B30.2/SPRY domain-containing protein (5574387), Aedes aegypti

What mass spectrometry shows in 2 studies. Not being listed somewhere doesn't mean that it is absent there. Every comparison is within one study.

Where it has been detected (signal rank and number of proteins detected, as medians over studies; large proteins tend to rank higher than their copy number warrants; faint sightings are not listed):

- Aag-2 cells	no. 130 of 1400 (1 study)
- Aag-2 cells (Aedes aegypti with Chikungunya virus)	no. 140 of 1300 (1 study)
- testis (Aedes aegypti with Wolbachia pipientis)	no. 450 of 2400 (1 study)

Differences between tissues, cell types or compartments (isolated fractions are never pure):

- early embryo vs testis — Aedes aegypti — quantified only in testis (n=3)